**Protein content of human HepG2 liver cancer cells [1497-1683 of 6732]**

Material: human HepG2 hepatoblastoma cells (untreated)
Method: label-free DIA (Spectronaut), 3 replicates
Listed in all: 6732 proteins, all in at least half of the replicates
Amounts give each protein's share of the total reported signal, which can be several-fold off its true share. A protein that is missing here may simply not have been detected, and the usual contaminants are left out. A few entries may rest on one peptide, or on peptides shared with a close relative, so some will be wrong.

1497. Very-long-chain enoyl-CoA reductase (TECR) [Q9NZ01]	100 ppm
1498. Charged multivesicular body protein 4b (CHMP4B) [Q9H444]	100 ppm
1499. Large ribosomal subunit protein mL39 (MRPL39) [Q9NYK5]	100 ppm
1500. Nucleolar transcription factor 1 (UBTF) [P17480]	100 ppm
1501. Large ribosomal subunit protein uL29m (MRPL47) [Q9HD33]	100 ppm
1502. Tropomyosin alpha-1 chain (TPM1) [P09493]	100 ppm
1503. Carnitine O-acetyltransferase (CRAT) [P43155]	100 ppm
1504. WD repeat-containing protein 5 (WDR5) [P61964]	100 ppm
1505. G-protein-signaling modulator 2 (GPSM2) [P81274]	100 ppm
1506. CCN family member 2 (CCN2) [P29279]	100 ppm
1507. Angiotensinogen (AGT) [P01019]	100 ppm
1508. Dystonin (DST) [Q03001]	100 ppm
1509. Inositol 1,4,5-trisphosphate-gated calcium channel ITPR3 (ITPR3) [Q14573]	100 ppm
1510. Large proline-rich protein BAG6 (BAG6) [P46379]	100 ppm
1511. Developmentally-regulated GTP-binding protein 1 (DRG1) [Q9Y295]	100 ppm
1512. Insulin-like growth factor-binding protein 1 (IGFBP1) [P08833]	100 ppm
1513. Dynactin subunit 2 (DCTN2) [Q13561]	100 ppm
1514. Sorting nexin-2 (SNX2) [O60749]	100 ppm
1515. S-adenosylmethionine synthase isoform type-2 (MAT2A) [P31153]	100 ppm
1516. Large ribosomal subunit protein mL40 (MRPL40) [Q9NQ50]	100 ppm
1517. Glutathione synthetase (GSS) [P48637]	100 ppm
1518. Cholinephosphotransferase 1 (CHPT1) [Q8WUD6]	100 ppm
1519. Small ribosomal subunit protein bS1m (MRPS28) [Q9Y2Q9]	100 ppm
1520. RNA-binding protein Musashi homolog 2 (MSI2) [Q96DH6]	99 ppm
1521. PC4 and SFRS1-interacting protein (PSIP1) [O75475]	99 ppm
1522. N-acetylglucosamine-1-phosphodiester alpha-N-acetylglucosaminidase (NAGPA) [Q9UK23]	99 ppm
1523. SUMO-activating enzyme subunit 1 (SAE1) [Q9UBE0]	99 ppm
1524. 3-ketoacyl-CoA thiolase, peroxisomal (ACAA1) [P09110]	99 ppm
1525. Serine-threonine kinase receptor-associated protein (STRAP) [Q9Y3F4]	99 ppm
1526. Large ribosomal subunit protein uL13 (RPL13A) [P40429]	99 ppm
1527. Myeloid-associated differentiation marker (MYADM) [Q96S97]	99 ppm
1528. U2 snRNP-associated SURP motif-containing protein (U2SURP) [O15042]	99 ppm
1529. Serine/arginine repetitive matrix protein 1 (SRRM1) [Q8IYB3]	99 ppm
1530. Proteasome subunit beta type-4 (PSMB4) [P28070]	99 ppm
1531. Mitogen-activated protein kinase kinase kinase kinase 4 (MAP4K4) [O95819]	98 ppm
1532. Protein jagunal homolog 1 (JAGN1) [Q8N5M9]	98 ppm
1533. Phosphoacetylglucosamine mutase (PGM3) [O95394]	98 ppm
1534. Inositol-3-phosphate synthase 1 (ISYNA1) [Q9NPH2]	98 ppm
1535. Cleavage and polyadenylation specificity factor subunit 7 (CPSF7) [Q8N684]	98 ppm
1536. tRNA (uracil-5-)-methyltransferase homolog A (TRMT2A) [Q8IZ69]	98 ppm
1537. Carboxypeptidase D (CPD) [O75976]	98 ppm
1538. Large ribosomal subunit protein uL15m (MRPL15) [Q9P015]	98 ppm
1539. Protein disulfide isomerase CRELD1 (CRELD1) [Q96HD1]	98 ppm
1540. U3 small nucleolar RNA-associated protein 4 homolog (UTP4) [Q969X6]	98 ppm
1541. Serine/threonine-protein phosphatase 2A activator (PTPA) [Q15257]	97 ppm
1542. Bifunctional 3'-phosphoadenosine 5'-phosphosulfate synthase 1 (PAPSS1) [O43252]	97 ppm
1543. Long-chain fatty acid transport protein 2 (SLC27A2) [O14975]	97 ppm
1544. CD166 antigen (ALCAM) [Q13740]	97 ppm
1545. Tubulin beta-3 chain (TUBB3) [Q13509]	97 ppm
1546. Translation initiation factor eIF2B subunit epsilon (EIF2B5) [Q13144]	97 ppm
1547. Exosome complex component RRP45 (EXOSC9) [Q06265]	97 ppm
1548. Pre-mRNA 3'-end-processing factor FIP1 (FIP1L1) [Q6UN15]	97 ppm
1549. DNA replication licensing factor MCM6 (MCM6) [Q14566]	97 ppm
1550. CUGBP Elav-like family member 1 (CELF1) [Q92879]	97 ppm
1551. Adenosine kinase (ADK) [P55263]	97 ppm
1552. Sepiapterin reductase (SPR) [P35270]	97 ppm
1553. PDZ and LIM domain protein 5 (PDLIM5) [Q96HC4]	96 ppm
1554. PRA1 family protein 3 (ARL6IP5) [O75915]	96 ppm
1555. Endoplasmic reticulum transmembrane helix translocase (ATP13A1) [Q9HD20]	96 ppm
1556. UDP-glucuronosyltransferase 1A1 (UGT1A1) [P22309]	96 ppm
1557. E3 ubiquitin-protein ligase TRIM71 (TRIM71) [Q2Q1W2]	96 ppm
1558. Transmembrane and coiled-coil domains protein 1 (TMCC1) [O94876]	96 ppm
1559. Cleavage stimulation factor subunit 3 (CSTF3) [Q12996]	96 ppm
1560. Small glutamine-rich tetratricopeptide repeat-containing protein alpha (SGTA) [O43765]	96 ppm
1561. Transformer-2 protein homolog alpha (TRA2A) [Q13595]	96 ppm
1562. MOB-like protein phocein (MOB4) [Q9Y3A3]	96 ppm
1563. 60S ribosome subunit biogenesis protein NIP7 homolog (NIP7) [Q9Y221]	96 ppm
1564. Nesprin-2 (SYNE2) [Q8WXH0]	96 ppm
1565. Neutral cholesterol ester hydrolase 1 (NCEH1) [Q6PIU2]	96 ppm
1566. RNA-binding protein 26 (RBM26) [Q5T8P6]	96 ppm
1567. NADH dehydrogenase [ubiquinone] 1 alpha subcomplex subunit 3 (NDUFA3) [O95167]	95 ppm
1568. Ras-related protein Rap-1A (RAP1A) [P62834]	95 ppm
1569. Large ribosomal subunit protein mL64 (GADD45GIP1) [Q8TAE8]	95 ppm
1570. Clathrin heavy chain 2 (CLTCL1) [P53675]	95 ppm
1571. Multifunctional protein CAD (CAD) [P27708]	95 ppm
1572. Disheveled-associated activator of morphogenesis 1 (DAAM1) [Q9Y4D1]	95 ppm
1573. Thymidylate kinase (DTYMK) [P23919]	95 ppm
1574. Small ribosomal subunit protein mS31 (MRPS31) [Q92665]	95 ppm
1575. Cleavage and polyadenylation specificity factor subunit 6 (CPSF6) [Q16630]	95 ppm
1576. CCAAT/enhancer-binding protein zeta (CEBPZ) [Q03701]	95 ppm
1577. Serine/threonine-protein phosphatase 4 catalytic subunit (PPP4C) [P60510]	95 ppm
1578. Phosphoribosyl pyrophosphate synthase-associated protein 2 (PRPSAP2) [O60256]	95 ppm
1579. Glutathione S-transferase LANCL1 (LANCL1) [O43813]	95 ppm
1580. Eukaryotic translation initiation factor 4E (EIF4E) [P06730]	95 ppm
1581. Peroxiredoxin-like 2A (PRXL2A) [Q9BRX8]	95 ppm
1582. NADH dehydrogenase [ubiquinone] 1 alpha subcomplex assembly factor 4 (NDUFAF4) [Q9P032]	95 ppm
1583. Exosome complex component 10 (EXOSC10) [Q01780]	95 ppm
1584. 17-beta-hydroxysteroid dehydrogenase type 2 (HSD17B2) [P37059]	94 ppm
1585. Endothelial differentiation-related factor 1 (EDF1) [O60869]	94 ppm
1586. Nucleolar complex protein 4 homolog (NOC4L) [Q9BVI4]	94 ppm
1587. Acyl-protein thioesterase 2 (LYPLA2) [O95372]	94 ppm
1588. Disintegrin and metalloproteinase domain-containing protein 10 (ADAM10) [O14672]	94 ppm
1589. Fragile X messenger ribonucleoprotein 1 (FMR1) [Q06787]	94 ppm
1590. Phosphatidate cytidylyltransferase 2 (CDS2) [O95674]	94 ppm
1591. 6-phosphogluconolactonase (PGLS) [O95336]	94 ppm
1592. Nuclear mitotic apparatus protein 1 (NUMA1) [Q14980]	94 ppm
1593. NADH dehydrogenase [ubiquinone] 1 alpha subcomplex subunit 2 (NDUFA2) [O43678]	94 ppm
1594. General transcription factor 3C polypeptide 5 (GTF3C5) [Q9Y5Q8]	93 ppm
1595. Nucleolar protein 6 (NOL6) [Q9H6R4]	93 ppm
1596. Hypoxanthine-guanine phosphoribosyltransferase (HPRT1) [P00492]	93 ppm
1597. Melanotransferrin (MELTF) [P08582]	93 ppm
1598. Serine protease HTRA2, mitochondrial (HTRA2) [O43464]	93 ppm
1599. Heterogeneous nuclear ribonucleoprotein H2 (HNRNPH2) [P55795]	93 ppm
1600. Breast cancer anti-estrogen resistance protein 1 (BCAR1) [P56945]	93 ppm
1601. Talin-1 (TLN1) [Q9Y490]	93 ppm
1602. Centromere/kinetochore protein zw10 homolog (ZW10) [O43264]	93 ppm
1603. Phosphoribosylformylglycinamidine synthase (PFAS) [O15067]	93 ppm
1604. Aspartate--tRNA ligase, mitochondrial (DARS2) [Q6PI48]	93 ppm
1605. Serine protease hepsin (HPN) [P05981]	93 ppm
1606. Sortilin-related receptor (SORL1) [Q92673]	92 ppm
1607. Pre-mRNA-splicing factor 38A (PRPF38A) [Q8NAV1]	92 ppm
1608. Long-chain fatty acid transport protein 4 (SLC27A4) [Q6P1M0]	92 ppm
1609. General transcription factor IIF subunit 1 (GTF2F1) [P35269]	92 ppm
1610. PAT complex subunit CCDC47 (CCDC47) [Q96A33]	92 ppm
1611. Ribosome biogenesis protein BMS1 homolog (BMS1) [Q14692]	92 ppm
1612. Ribosome maturation protein SBDS (SBDS) [Q9Y3A5]	92 ppm
1613. Prolow-density lipoprotein receptor-related protein 1 (LRP1) [Q07954]	92 ppm
1614. NADH-ubiquinone oxidoreductase chain 2 (MT-ND2) [P03891]	92 ppm
1615. Guanine nucleotide-binding protein G(s) subunit alpha isoforms short (GNAS) [P63092]	92 ppm
1616. Sodium-coupled neutral amino acid transporter 5 (SLC38A5) [Q8WUX1]	92 ppm
1617. Dehydrogenase/reductase SDR family member 1 (DHRS1) [Q96LJ7]	92 ppm
1618. Bifunctional coenzyme A synthase (COASY) [Q13057]	92 ppm
1619. [F-actin]-monooxygenase MICAL2 (MICAL2) [O94851]	92 ppm
1620. Histone chaperone ASF1A (ASF1A) [Q9Y294]	92 ppm
1621. Small ribosomal subunit protein uS10m (MRPS10) [P82664]	92 ppm
1622. Caveolae-associated protein 2 (CAVIN2) [O95810]	92 ppm
1623. Amidophosphoribosyltransferase (PPAT) [Q06203]	92 ppm
1624. Prostaglandin reductase 3 (PTGR3) [Q8N4Q0]	92 ppm
1625. DNA ligase 3 (LIG3) [P49916]	92 ppm
1626. ADP-ribosylation factor-like protein 1 (ARL1) [P40616]	91 ppm
1627. Splicing factor 3B subunit 6 (SF3B6) [Q9Y3B4]	91 ppm
1628. Endoplasmic reticulum membrane protein complex subunit 7 (EMC7) [Q9NPA0]	91 ppm
1629. Large ribosomal subunit protein uL18m (MRPL18) [Q9H0U6]	91 ppm
1630. Aldo-keto reductase family 1 member B1 (AKR1B1) [P15121]	91 ppm
1631. Dedicator of cytokinesis protein 7 (DOCK7) [Q96N67]	91 ppm
1632. Aminoacyl tRNA synthase complex-interacting multifunctional protein 2 (AIMP2) [Q13155]	91 ppm
1633. Alpha-N-acetylglucosaminidase (NAGLU) [P54802]	91 ppm
1634. Polymerase delta-interacting protein 3 (POLDIP3) [Q9BY77]	91 ppm
1635. pre-rRNA 2'-O-ribose RNA methyltransferase FTSJ3 (FTSJ3) [Q8IY81]	91 ppm
1636. Transmembrane protein 256 (TMEM256) [Q8N2U0]	91 ppm
1637. RNA-binding protein 4B (RBM4B) [Q9BQ04]	90 ppm
1638. Eukaryotic translation initiation factor 1A, Y-chromosomal (EIF1AY) [O14602]	90 ppm
1639. Glycogen phosphorylase, liver form (PYGL) [P06737]	90 ppm
1640. Lysozyme C (LYZ) [P61626]	90 ppm
1641. Large ribosomal subunit protein mL44 (MRPL44) [Q9H9J2]	90 ppm
1642. Isocitrate dehydrogenase [NAD] subunit alpha, mitochondrial (IDH3A) [P50213]	90 ppm
1643. Homogentisate 1,2-dioxygenase (HGD) [Q93099]	90 ppm
1644. AP-1 complex subunit mu-1 (AP1M1) [Q9BXS5]	90 ppm
1645. Translocation protein SEC63 homolog (SEC63) [Q9UGP8]	90 ppm
1646. Protein O-glucosyltransferase 3 (POGLUT3) [Q7Z4H8]	90 ppm
1647. Interferon regulatory factor 2-binding protein 2 (IRF2BP2) [Q7Z5L9]	90 ppm
1648. Eukaryotic translation initiation factor 4 gamma 2 (EIF4G2) [P78344]	90 ppm
1649. Serine--tRNA ligase, cytoplasmic (SARS1) [P49591]	90 ppm
1650. Inosine-5'-monophosphate dehydrogenase 1 (IMPDH1) [P20839]	90 ppm
1651. Activator of 90 kDa heat shock protein ATPase homolog 1 (AHSA1) [O95433]	90 ppm
1652. Caprin-1 (CAPRIN1) [Q14444]	90 ppm
1653. DNA replication licensing factor MCM5 (MCM5) [P33992]	90 ppm
1654. Host cell factor 1 (HCFC1) [P51610]	90 ppm
1655. Probable ATP-dependent RNA helicase DDX43 (DDX43) [Q9NXZ2]	90 ppm
1656. Receptor-type tyrosine-protein phosphatase S (PTPRS) [Q13332]	90 ppm
1657. U3 small nucleolar RNA-associated protein 15 homolog (UTP15) [Q8TED0]	90 ppm
1658. Large ribosomal subunit protein uL4m (MRPL4) [Q9BYD3]	90 ppm
1659. Ubiquitin carboxyl-terminal hydrolase isozyme L3 (UCHL3) [P15374]	90 ppm
1660. Spindle assembly abnormal protein 6 homolog (SASS6) [Q6UVJ0]	90 ppm
1661. BAG family molecular chaperone regulator 2 (BAG2) [O95816]	89 ppm
1662. Isochorismatase domain-containing protein 2 (ISOC2) [Q96AB3]	89 ppm
1663. Acyl-coenzyme A thioesterase 2, mitochondrial (ACOT2) [P49753]	89 ppm
1664. Mitochondrial import receptor subunit TOM20 homolog (TOMM20) [Q15388]	89 ppm
1665. AP-1 complex subunit sigma-1A (AP1S1) [P61966]	89 ppm
1666. Phosphoenolpyruvate carboxykinase, cytosolic [GTP] (PCK1) [P35558]	89 ppm
1667. Maestro heat-like repeat-containing protein family member 1 (MROH1) [Q8NDA8]	89 ppm
1668. HLA class I histocompatibility antigen, B alpha chain (HLA-B) [P01889]	89 ppm
1669. High mobility group protein HMGI-C (HMGA2) [P52926]	89 ppm
1670. NADH dehydrogenase [ubiquinone] 1 alpha subcomplex assembly factor 3 (NDUFAF3) [Q9BU61]	89 ppm
1671. Beta-centractin (ACTR1B) [P42025]	88 ppm
1672. Secernin-1 (SCRN1) [Q12765]	88 ppm
1673. Peptidyl-prolyl cis-trans isomerase D (PPID) [Q08752]	88 ppm
1674. Asparaginyl-tRNA synthetase (NARS2) [Q96I59]	88 ppm
1675. Stathmin (STMN1) [P16949]	88 ppm
1676. Vitamin K-dependent gamma-carboxylase (GGCX) [P38435]	88 ppm
1677. Mitochondrial genome maintenance exonuclease 1 (MGME1) [Q9BQP7]	88 ppm
1678. Lipid droplet-regulating VLDL assembly factor AUP1 (AUP1) [Q9Y679]	88 ppm
1679. Endophilin-A2 (SH3GL1) [Q99961]	88 ppm
1680. MICOS complex subunit MIC13 (MICOS13) [Q5XKP0]	88 ppm
1681. Pyridoxine-5'-phosphate oxidase (PNPO) [Q9NVS9]	88 ppm
1682. Heterochromatin protein 1-binding protein 3 (HP1BP3) [Q5SSJ5]	88 ppm
1683. Dynamin-like GTPase OPA1, mitochondrial (OPA1) [O60313]	88 ppm